## Proteome of mouse colonic epithelial cells across Citrobacter rodentium infection and recovery (rows 1–297 of 6838)

Epithelial cells were lifted from the distal colon of C57BL/6 mice by EDTA dissociation, a preparation that is mostly EpCAM-positive epithelium with a small share of other cells. The mice were either mock-infected or infected with Citrobacter rodentium, a natural mouse pathogen that attaches to colonic epithelium through a type III secretion system and models enteropathogenic E. coli infection. They were sampled from the late colonization phase through bacterial clearance and several weeks into recovery. This page combines all of these conditions into one picture of what the colonic epithelium contains.

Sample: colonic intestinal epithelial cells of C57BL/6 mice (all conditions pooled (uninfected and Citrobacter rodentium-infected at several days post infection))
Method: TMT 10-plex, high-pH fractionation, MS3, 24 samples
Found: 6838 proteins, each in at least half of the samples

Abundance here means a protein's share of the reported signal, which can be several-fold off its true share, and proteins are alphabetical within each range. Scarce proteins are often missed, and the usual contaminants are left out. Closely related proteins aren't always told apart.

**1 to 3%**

| Gene | Description |
| --- | --- |
| Krt19 | Keratin, type I cytoskeletal 19 |
| Krt8 | Keratin, type II cytoskeletal 8 |

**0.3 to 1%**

| Gene | Name |
| --- | --- |
| Actb | Actin, cytoplasmic 1 |
| Atp1a1 | Sodium/potassium-transporting ATPase subunit alpha-1 |
| Atp5f1a | ATP synthase F(1) complex subunit alpha, mitochondrial |
| Atp5f1b | ATP synthase F(1) complex catalytic subunit beta, mitochondrial |
| Ca1 | Carbonic anhydrase 1 |
| Calr | Calreticulin |
| Ckmt1 | Creatine kinase U-type, mitochondrial |
| Flnb | Filamin-B |
| Gapdh | Glyceraldehyde-3-phosphate dehydrogenase |
| H4c1 | Histone H4 |
| Hspa5 | Endoplasmic reticulum chaperone BiP |
| Hspa8 | Heat shock cognate 71 kDa protein |
| Hspd1 | 60 kDa heat shock protein, mitochondrial |
| Krt20 | Keratin, type I cytoskeletal 20 |
| Lmna | Prelamin-A/C |
| Mdh2 | Malate dehydrogenase, mitochondrial |
| Muc2 | Mucin-2 |
| Myh14 | Myosin-14 |
| Myh9 | Myosin-9 |
| P4hb | Protein disulfide-isomerase |
| Pdia3 | Protein disulfide-isomerase A3 |
| Plec | Plectin |
| Prdx6 | Peroxiredoxin-6 |
| Rrbp1 | Ribosome-binding protein 1 |
| Sptan1 | Spectrin alpha chain, non-erythrocytic 1 |
| Sptbn1 | Spectrin beta chain, non-erythrocytic 1 |

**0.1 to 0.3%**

| Gene | Name |
| --- | --- |
| Acat1 | Acetyl-CoA acetyltransferase, mitochondrial |
| Acly | ATP-citrate synthase |
| Aco2 | Aconitate hydratase, mitochondrial |
| Actn4 | Alpha-actinin-4 |
| Agr2 | Anterior gradient protein 2 homolog |
| Aldh1b1 | Aldehyde dehydrogenase X, mitochondrial |
| Aldh2 | Aldehyde dehydrogenase, mitochondrial |
| Aldoa | Fructose-bisphosphate aldolase A |
| Anxa2 | Annexin A2 |
| Atp1b1 | Sodium/potassium-transporting ATPase subunit beta-1 |
| Atp5pd | ATP synthase peripheral stalk subunit d, mitochondrial |
| Ca2 | Carbonic anhydrase 2 |
| Canx | Calnexin |
| Cdh17 | Cadherin-17 |
| Clca1 | Calcium-activated chloride channel regulator 1 |
| Cltc | Clathrin heavy chain 1 |
| Cox4i1 | Cytochrome c oxidase subunit 4 isoform 1, mitochondrial |
| Cox5a | Cytochrome c oxidase subunit 5A, mitochondrial |
| Cox5b | Cytochrome c oxidase subunit 5B, mitochondrial |
| Cs | Citrate synthase, mitochondrial |
| Ctnna1 | Catenin alpha-1 |
| Ctnnd1 | Catenin delta-1 |
| Dld | Dihydrolipoyl dehydrogenase, mitochondrial |
| Dsp | Desmoplakin |
| Dync1h1 | Cytoplasmic dynein 1 heavy chain 1 |
| Eef1a1 | Elongation factor 1-alpha 1 |
| Eef2 | Elongation factor 2 |
| Eno1 | Alpha-enolase |
| Epcam | Epithelial cell adhesion molecule |
| Eppk1 | Epiplakin |
| Ethe1 | Persulfide dioxygenase ETHE1, mitochondrial |
| Fasn | Fatty acid synthase |
| Fh | Fumarate hydratase, mitochondrial |
| Flna | Filamin-A |
| Gfpt1 | Glutamine--fructose-6-phosphate aminotransferase [isomerizing] 1 |
| Golga4 | Golgin subfamily A member 4 |
| Golm1 | Golgi membrane protein 1 |
| H1-5 | Histone H1.5 |
| H2bc18 | Histone H2B type 2-B |
| Hadha | Trifunctional enzyme subunit alpha, mitochondrial |
| Hnrnpa2b1 | Heterogeneous nuclear ribonucleoproteins A2/B1 |
| Hnrnpu | Heterogeneous nuclear ribonucleoprotein U |
| Hsp90ab1 | Heat shock protein HSP 90-beta |
| Hsp90b1 | Endoplasmin |
| Hspa9 | Stress-70 protein, mitochondrial |
| Hspe1 | 10 kDa heat shock protein, mitochondrial |
| Idh3a | Isocitrate dehydrogenase [NAD] subunit alpha, mitochondrial |
| Immt | MICOS complex subunit Mic60 |
| Iqgap1 | Ras GTPase-activating-like protein IQGAP1 |
| Iqgap2 | Ras GTPase-activating-like protein IQGAP2 |
| Itgb4 | Integrin beta-4 |
| Krt18 | Keratin, type I cytoskeletal 18 |
| Krt7 | Keratin, type II cytoskeletal 7 |
| Ldha | L-lactate dehydrogenase A chain |
| Lgals3 | Galectin-3 |
| Lgals4 | Galectin-4 |
| Lima1 | LIM domain and actin-binding protein 1 |
| Lrpprc | Leucine-rich PPR motif-containing protein, mitochondrial |
| Macf1 | Microtubule-actin cross-linking factor 1, isoforms 1/2/3/4 |
| Maoa | Amine oxidase [flavin-containing] A |
| Mia3 | Transport and Golgi organization protein 1 homolog |
| Mvp | Major vault protein |
| Myh11 | Myosin-11 |
| Myl6 | Myosin light polypeptide 6 |
| Myo1a | Unconventional myosin-Ia |
| Myo1d | Unconventional myosin-Id |
| Ncl | Nucleolin |
| Numa1 | Nuclear mitotic apparatus protein 1 |
| Ogdh | 2-oxoglutarate dehydrogenase complex component E1 |
| Pdia4 | Protein disulfide-isomerase A4 |
| Pdia6 | Protein disulfide-isomerase A6 |
| Pfn1 | Profilin-1 |
| Pgk1 | Phosphoglycerate kinase 1 |
| Pkm | Pyruvate kinase PKM |
| Pls1 | Plastin-1 |
| Ppia | Peptidyl-prolyl cis-trans isomerase A |
| Ppib | Peptidyl-prolyl cis-trans isomerase B |
| Prdx1 | Peroxiredoxin-1 |
| Psap | Prosaposin |
| Ranbp2 | E3 SUMO-protein ligase RanBP2 |
| Rpl7 | Large ribosomal subunit protein uL30 |
| Rplp2 | Large ribosomal subunit protein P2 |
| Rpn1 | Dolichyl-diphosphooligosaccharide--protein glycosyltransferase subunit 1 |
| Sdha | Succinate dehydrogenase [ubiquinone] flavoprotein subunit, mitochondrial |
| Selenbp1 | Methanethiol oxidase |
| Serpinb1a | Leukocyte elastase inhibitor A |
| Slc25a5 | ADP/ATP translocase 2 |
| Sqor | Sulfide:quinone oxidoreductase, mitochondrial |
| Suclg2 | Succinate--CoA ligase [GDP-forming] subunit beta, mitochondrial |
| Tkt | Transketolase |
| Tpi1 | Triosephosphate isomerase |
| Tpr | Nucleoprotein TPR |
| Tufm | Elongation factor Tu, mitochondrial |
| Txn | Thioredoxin |
| Uqcrb | Cytochrome b-c1 complex subunit 7 |
| Uqcrc1 | Cytochrome b-c1 complex subunit 1, mitochondrial |
| Uqcrc2 | Cytochrome b-c1 complex subunit 2, mitochondrial |
| Vcp | Transitional endoplasmic reticulum ATPase |
| Vdac1 | Non-selective voltage-gated ion channel VDAC1 |
| Vil1 | Villin-1 |
| Vwa8 | von Willebrand factor A domain-containing protein 8 |
| Ywhaz | 14-3-3 protein zeta/delta |

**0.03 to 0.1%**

| Gene | Description |
| --- | --- |
| Abcb1a | ATP-dependent translocase ABCB1 |
| Acadl | Long-chain specific acyl-CoA dehydrogenase, mitochondrial |
| Acads | Short-chain specific acyl-CoA dehydrogenase, mitochondrial |
| Acadvl | Very long-chain specific acyl-CoA dehydrogenase, mitochondrial |
| Acsf2 | Medium-chain acyl-CoA ligase ACSF2, mitochondrial |
| Adh1 | Alcohol dehydrogenase 1 |
| Afdn | Afadin |
| Afg3l2 | Mitochondrial inner membrane m-AAA protease component AFG3L2 |
| Aifm1 | Apoptosis-inducing factor 1, mitochondrial |
| Ak2 | Adenylate kinase 2, mitochondrial |
| Akap13 | A-kinase anchor protein 13 |
| Akap9 | A-kinase anchor protein 9 |
| Alb | Albumin |
| Aldh1l1 | Cytosolic 10-formyltetrahydrofolate dehydrogenase |
| Anxa1 | Annexin A1 |
| Atp12a | Potassium-transporting ATPase alpha chain 2 |
| Atp2a2 | Sarcoplasmic/endoplasmic reticulum calcium ATPase 2 |
| Atp2a3 | Sarcoplasmic/endoplasmic reticulum calcium ATPase 3 |
| Atp5f1c | ATP synthase F(1) complex subunit gamma, mitochondrial |
| Atp5pb | ATP synthase peripheral stalk subunit b, mitochondrial |
| Atp5pf | ATP synthase peripheral stalk subunit F6, mitochondrial |
| Atp5po | ATP synthase peripheral stalk subunit OSCP, mitochondrial |
| Bcap31 | B-cell receptor-associated protein 31 |
| Bsg | Basigin |
| Calm2 | Calmodulin-2 |
| Cap1 | Adenylyl cyclase-associated protein 1 |
| Capzb | F-actin-capping protein subunit beta |
| Cast | Calpastatin |
| Cbr1 | Carbonyl reductase [NADPH] 1 |
| Cct3 | T-complex protein 1 subunit gamma |
| Cd2ap | CD2-associated protein |
| Cdc42 | Cell division control protein 42 homolog |
| Cdh1 | Cadherin-1 |
| Cfl1 | Cofilin-1 |
| Cgn | Cingulin |
| Chchd3 | MICOS complex subunit Mic19 |
| Ckap4 | Cytoskeleton-associated protein 4 |
| Cmpk1 | UMP-CMP kinase |
| Cnnm4 | Metal transporter CNNM4 |
| Copa | Coatomer subunit alpha |
| Copb1 | Coatomer subunit beta |
| Cox6a1 | Cytochrome c oxidase subunit 6A1, mitochondrial |
| Cox6b1 | Cytochrome c oxidase subunit 6B1 |
| Cttn | Src substrate cortactin |
| Cyc1 | Cytochrome c1, heme protein, mitochondrial |
| Cycs | Cytochrome c, somatic |
| Ddx1 | ATP-dependent RNA helicase DDX1 |
| Ddx21 | Nucleolar RNA helicase 2 |
| Dhx9 | ATP-dependent RNA helicase A |
| Diaph1 | Protein diaphanous homolog 1 |
| Dsg2 | Desmoglein-2 |
| Dstn | Destrin |
| Eea1 | Early endosome antigen 1 |
| Eprs1 | Bifunctional glutamate/proline--tRNA ligase |
| Etfa | Electron transfer flavoprotein subunit alpha, mitochondrial |
| Etfb | Electron transfer flavoprotein subunit beta |
| Ezr | Ezrin |
| Ganab | Neutral alpha-glucosidase AB |
| Gcc2 | GRIP and coiled-coil domain-containing protein 2 |
| Glg1 | Golgi apparatus protein 1 |
| Glud1 | Glutamate dehydrogenase 1, mitochondrial |
| Got2 | Aspartate aminotransferase, mitochondrial |
| Gpi | Glucose-6-phosphate isomerase |
| H1-2 | Histone H1.2 |
| H1-4 | Histone H1.4 |
| H2az2 | Histone H2A.V |
| Hadh | Hydroxyacyl-coenzyme A dehydrogenase, mitochondrial |
| Hadhb | Trifunctional enzyme subunit beta, mitochondrial |
| Hdlbp | Vigilin |
| Hk1 | Hexokinase-1 |
| Hk2 | Hexokinase-2 |
| Hmgb1 | High mobility group protein B1 |
| Hmgcs2 | Hydroxymethylglutaryl-CoA synthase, mitochondrial |
| Hnrnpa3 | Heterogeneous nuclear ribonucleoprotein A3 |
| Hnrnpc | Heterogeneous nuclear ribonucleoproteins C1/C2 |
| Hnrnpk | Heterogeneous nuclear ribonucleoprotein K |
| Hnrnpl | Heterogeneous nuclear ribonucleoprotein L |
| Hnrnpm | Heterogeneous nuclear ribonucleoprotein M |
| Hnrnpul2 | Heterogeneous nuclear ribonucleoprotein U-like protein 2 |
| Hspa4 | Heat shock 70 kDa protein 4 |
| Hyou1 | Hypoxia up-regulated protein 1 |
| Iars2 | Isoleucine--tRNA ligase, mitochondrial |
| Idh1 | Isocitrate dehydrogenase [NADP] cytoplasmic |
| Idh2 | Isocitrate dehydrogenase [NADP], mitochondrial |
| Itga6 | Integrin alpha-6 |
| Itpr3 | Inositol 1,4,5-trisphosphate-gated calcium channel ITPR3 |
| Jup | Junction plakoglobin |
| Kif5b | Kinesin-1 heavy chain |
| Ktn1 | Kinectin |
| Letm1 | Mitochondrial proton/calcium exchanger protein |
| Lmnb1 | Lamin-B1 |
| Lrrc59 | Leucine-rich repeat-containing protein 59 |
| Manf | Mesencephalic astrocyte-derived neurotrophic factor |
| Map4 | Microtubule-associated protein 4 |
| Mdh1 | Malate dehydrogenase, cytoplasmic |
| Misp | Mitotic interactor and substrate of PLK1 |
| Mtco2 | Cytochrome c oxidase subunit 2 |
| Mthfd1 | C-1-tetrahydrofolate synthase, cytoplasmic |
| Muc13 | Mucin-13 |
| Myo18a | Unconventional myosin-XVIIIa |
| Myo5b | Unconventional myosin-Vb |
| Myo6 | Unconventional myosin-VI |
| Myo7b | Unconventional myosin-VIIb |
| Nans | N-acetylneuraminate-9-phosphate synthase |
| Ndufa4 | Cytochrome c oxidase subunit NDUFA4 |
| Ndufs1 | NADH-ubiquinone oxidoreductase 75 kDa subunit, mitochondrial |
| Ndufs2 | NADH dehydrogenase [ubiquinone] iron-sulfur protein 2, mitochondrial |
| Nherf1 | Na(+)/H(+) exchange regulatory cofactor NHE-RF1 |
| Npm1 | Nucleophosmin |
| Nucb1 | Nucleobindin-1 |
| Pc | Pyruvate carboxylase, mitochondrial |
| Pdcd6ip | Programmed cell death 6-interacting protein |
| Pdlim1 | PDZ and LIM domain protein 1 |
| Pdxdc1 | Pyridoxal-dependent decarboxylase domain-containing protein 1 |
| Pgam1 | Phosphoglycerate mutase 1 |
| Pgd | 6-phosphogluconate dehydrogenase, decarboxylating |
| Phb1 | Prohibitin 1 |
| Ppa1 | Inorganic pyrophosphatase |
| Prdx3 | Thioredoxin-dependent peroxide reductase, mitochondrial |
| Prdx5 | Peroxiredoxin-5, mitochondrial |
| Prpf8 | Pre-mRNA-processing-splicing factor 8 |
| Prrc2c | Protein PRRC2C |
| Psme1 | Proteasome activator complex subunit 1 |
| Rnf213 | E3 ubiquitin-protein ligase RNF213 |
| Rpl17 | Large ribosomal subunit protein uL22 |
| Rpl23a | Large ribosomal subunit protein uL23 |
| Rpl4 | Large ribosomal subunit protein uL4 |
| Rpl6 | Large ribosomal subunit protein eL6 |
| Rpl7a | Large ribosomal subunit protein eL8 |
| Rplp0 | Large ribosomal subunit protein uL10 |
| Rps19 | Small ribosomal subunit protein eS19 |
| Rps2 | Small ribosomal subunit protein uS5 |
| Rps25 | Small ribosomal subunit protein eS25 |
| Rps3 | Small ribosomal subunit protein uS3 |
| Rps3a | Small ribosomal subunit protein eS1 |
| S100a10 | Protein S100-A10 |
| S100a6 | Protein S100-A6 |
| Scp2 | Sterol carrier protein 2 |
| Sdhb | Succinate dehydrogenase [ubiquinone] iron-sulfur subunit, mitochondrial |
| Serbp1 | SERPINE1 mRNA-binding protein 1 |
| Serpinb6 | Serpin B6 |
| Sf3b1 | Splicing factor 3B subunit 1 |
| Slc12a2 | Solute carrier family 12 member 2 |
| Slc25a24 | Mitochondrial adenyl nucleotide antiporter SLC25A24 |
| Slc25a3 | Solute carrier family 25 member 3 |
| Smc1a | Structural maintenance of chromosomes protein 1A |
| Smc3 | Structural maintenance of chromosomes protein 3 |
| Snd1 | Staphylococcal nuclease domain-containing protein 1 |
| Snrnp200 | U5 small nuclear ribonucleoprotein 200 kDa helicase |
| Sod1 | Superoxide dismutase [Cu-Zn] |
| Stip1 | Stress-induced-phosphoprotein 1 |
| Sucla2 | Succinate--CoA ligase [ADP-forming] subunit beta, mitochondrial |
| Suclg1 | Succinate--CoA ligase [ADP/GDP-forming] subunit alpha, mitochondrial |
| Syncrip | Heterogeneous nuclear ribonucleoprotein Q |
| Syne2 | Nesprin-2 |
| Tagln2 | Transgelin-2 |
| Taldo1 | Transaldolase |
| Tcof1 | Treacle protein |
| Tjp1 | Tight junction protein 1 |
| Tln1 | Talin-1 |
| Txndc5 | Thioredoxin domain-containing protein 5 |
| Uba1 | Ubiquitin-like modifier-activating enzyme 1 |
| Ugdh | UDP-glucose 6-dehydrogenase |
| Uggt1 | UDP-glucose:glycoprotein glucosyltransferase 1 |
| Vapa | Vesicle-associated membrane protein-associated protein A |
| Vcl | Vinculin |
| Vdac2 | Non-selective voltage-gated ion channel VDAC2 |

The most abundant proteins read like colonic epithelium: the intestinal keratins 8, 19 and 20, villin and cadherin-17 of the brush border and lateral membrane, and carbonic anhydrase 1, a marker of surface colonocytes. Goblet-cell products are also prominent, including mucin-2, CLCA1 and AGR2, alongside a large secretory-pathway and ER chaperone load (BiP, PDIA3, protein disulfide-isomerase, calreticulin). The profile averages uninfected and infected animals, so proteins induced during infection are mixed with baseline levels.